Suppressor protein SRP40 (SRP40) in Saccharomyces cerevisiae

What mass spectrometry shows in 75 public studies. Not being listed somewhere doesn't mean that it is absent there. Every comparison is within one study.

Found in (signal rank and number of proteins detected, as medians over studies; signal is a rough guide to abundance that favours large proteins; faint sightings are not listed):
- cultured cells | no. 1100 of 3300 (60 studies, middle half 780 to 1400)

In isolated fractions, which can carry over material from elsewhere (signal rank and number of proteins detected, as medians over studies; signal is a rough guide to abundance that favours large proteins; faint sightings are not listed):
- cultured cells, 24,000 g pellet | no. 190 of 3400 (1 study)
- cultured cells, 12,000 g pellet | no. 240 of 3600 (1 study)
- cultured cells, carbonate-washed membranes | no. 240 of 2900 (1 study)
- cultured cells, 78,000 g pellet | no. 240 of 2800 (1 study)
- cultured cells, ER membranes, Rtn1 immunoisolation | no. 200 of 1600 (1 study)
- cultured cells, 6,000 g pellet | no. 440 of 4000 (1 study)
- cultured cells, chromatin | no. 530 of 4300 (2 studies, 220 to 840)
- cultured cells, nucleus | no. 490 of 3400 (2 studies, 200 to 780)
- cultured cells, 1,000 g pellet | no. 540 of 3900 (1 study)
- cultured cells, insoluble fraction | no. 510 of 2800 (1 study)
- cultured cells, crude membranes | no. 690 of 3500 (1 study)
- cultured cells, 3,000 g pellet | no. 780 of 3900 (1 study)
- cultured cells, mitochondria | no. 830 of 3500 (2 studies, 540 to 1100)

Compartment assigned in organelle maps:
- nucleus | yeast cells

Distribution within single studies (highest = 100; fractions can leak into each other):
- fractions of cultured cells: ER membranes, Rtn1 immunoisolation 100, carbonate-washed membranes 51, crude membranes 19, whole 11
- fractions of cultured cells: 30 kDa filter retentate 100, 50 kDa filter retentate 56, 100 kDa filter retentate 25
- fractions of cultured cells: 24,000 g pellet 100, 12,000 g pellet 76, 78,000 g pellet 73, 6,000 g pellet 45, down to cytosol 7

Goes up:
- 30 min recovery vs YPE growth, wild type, in Saccharomyces cerevisiae cells: 1.6-fold (n=3)
- 2 h recovery vs YPE growth, wild type, in Saccharomyces cerevisiae cells: 2.5-fold (n=3)
- pho81 deletion vs wild type, both under phosphate starvation, in Saccharomyces cerevisiae W303-derived yeast cells: 1.8-fold (n=3)
- atg13 pho81 double deletion vs wild type, both under phosphate starvation, in Saccharomyces cerevisiae W303-derived yeast cells: 1.6-fold (n=3)
- atg13 deletion vs wild type, both under nitrogen starvation, in Saccharomyces cerevisiae W303-derived yeast cells: 1.6-fold (n=3)

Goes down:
- tunicamycin (4 h) vs untreated, in wild-type Saccharomyces cerevisiae cells grown in SCD medium: quantified only in WT untreated (n=4)
- rpn4 deletion vs wild type, both untreated, in wild-type Saccharomyces cerevisiae cells grown in SCD medium: 2.9-fold (n=4)
- tunicamycin (4 h) vs untreated, in rpn4 deletion cells, in wild-type Saccharomyces cerevisiae cells grown in SCD medium: quantified only in rpn4 untreated (n=4)
- Zeocin vs untreated, in wild-type cells, in chromatin fraction of alpha-factor G1-arrested Saccharomyces cerevisiae cells: 2-fold (n=3)
- 42 °C for 60 min vs 25 °C, Hsf1-depleted Msn2/4-deleted cells, in Saccharomyces cerevisiae cells: 2-fold (n=3)
- 37 °C for 60 min vs 25 °C, Hsf1-depleted Msn2/4-deleted cells, in Saccharomyces cerevisiae cells: 1.5-fold (n=3)
- 10 h vs 0 h in sporulation medium, in diploid SK1 budding yeast cells: 2.3-fold (n=3)
- desiccated and rehydrated soluble fraction vs total lysate, in clarified lysate of Saccharomyces cerevisiae BY4742 cells from log-phase culture: 21-fold (n=3)
- 8 mM DTT (2 h) vs untreated, in whole-cell homogenate of Saccharomyces cerevisiae (strain SSY122) cells grown in SCD medium: 2.3-fold (n=3)
- 2 ug/ml tunicamycin (3 h) vs untreated, in whole-cell homogenate of Saccharomyces cerevisiae (strain SSY122) cells grown in SCD medium: 2.3-fold (n=3)

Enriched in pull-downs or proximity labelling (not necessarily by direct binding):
- Hsf1 pull-down vs negative control, both after heat shock, in immunoprecipitates from Saccharomyces cerevisiae cells: quantified only in Hsf1 heat shock (n=3)
- Nhp2-myc pull-down vs control pull-down, in anti-myc immunoprecipitates from Saccharomyces cerevisiae cells: quantified only in Nhp2-myc IP (n=3)
- Prp43-TAP pull-down vs untagged control pull-down, in TAP pull-downs from Saccharomyces cerevisiae BY4741 cells grown in YPD: 24-fold (n=4)
- HA-Gid11 pull-down vs untagged control, cells grown on ethanol, in anti-HA pull-downs from Saccharomyces cerevisiae cells grown on ethanol: 2.1-fold (n=4)

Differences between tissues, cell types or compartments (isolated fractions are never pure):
- pellet vs supernatant fraction, unstressed, in high-speed sedimentation fractions of cross-linked lysate of Saccharomyces cerevisiae cells expressing Myc-tagged Tpk3: quantified only in pellet unstressed (n=3)
- Elo3-isolated ER membranes vs whole cell lysate, in Saccharomyces cerevisiae cells expressing Elo3 bait grown in SCD complete medium: 2.4-fold lower (n=3)
- Rtn1-isolated ER membranes vs whole cell lysate, in Saccharomyces cerevisiae cells expressing Rtn1 bait grown in SCD complete medium: 2.7-fold lower (n=3)

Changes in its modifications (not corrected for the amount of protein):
- S133 phosphorylation (P32583): heat shock vs exponential growth, both untreated, in Saccharomyces cerevisiae cells grown in SD medium: quantified only in exponential untreated (n=3)
- S133 phosphorylation (P32583): starvation vs exponential growth, in Saccharomyces cerevisiae BY4741 cells: 2.7-fold lower (n=2)
- S293 phosphorylation (P32583): nitrogen starvation vs exponential growth, wild type, in Saccharomyces cerevisiae wild-type cells grown in synthetic dextrose complete medium: 1.6-fold lower (n=6)
- S301 phosphorylation (P32583): starvation vs exponential growth, in Saccharomyces cerevisiae BY4741 cells: 65-fold lower (n=2)
- S302 phosphorylation (P32583): starvation vs exponential growth, in Saccharomyces cerevisiae BY4741 cells: quantified only in Exponential (n=2)
- T289 phosphorylation (P32583): starvation vs exponential growth, in Saccharomyces cerevisiae BY4741 cells: 43-fold lower (n=2)